**SAOUHSC_03034, Arylamine N-acetyltransferase, Staphylococcus aureus**

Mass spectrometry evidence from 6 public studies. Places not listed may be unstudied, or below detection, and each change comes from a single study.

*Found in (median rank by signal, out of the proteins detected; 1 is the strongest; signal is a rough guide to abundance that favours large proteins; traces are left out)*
- cultured cells  no. 760 of 1500 (5 studies, 430 to 1100)

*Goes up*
- 3.13 µM I16 vs DMSO, exponential phase, in Staphylococcus aureus NCTC 8325 cultures in exponential growth phase: 2x (n=3)
- 3.13 µM I16 vs DMSO, stationary phase, in Staphylococcus aureus NCTC 8325 cultures in stationary growth phase: 2.4x (n=3)

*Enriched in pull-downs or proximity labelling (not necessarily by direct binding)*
- MpPPyneOX probe pull-down vs DMSO control pull-down, in streptavidin pull-downs of desthiobiotin-clicked proteins from Staphylococcus aureus NCTC 8325 cells: 3.4x (n=3)